bgnb – Biglycan, Danio rerio

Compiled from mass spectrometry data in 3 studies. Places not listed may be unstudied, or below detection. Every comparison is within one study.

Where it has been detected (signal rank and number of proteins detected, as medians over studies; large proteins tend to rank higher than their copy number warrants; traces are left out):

gastrointestinal tract | rank 800 of 1700 (1 study)
larval trunk | rank 4400 of 6800 (1 study)

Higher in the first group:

whole eyes of adult zebrafish; bbs1 knockout vs wild type: 2.9-fold (n=4)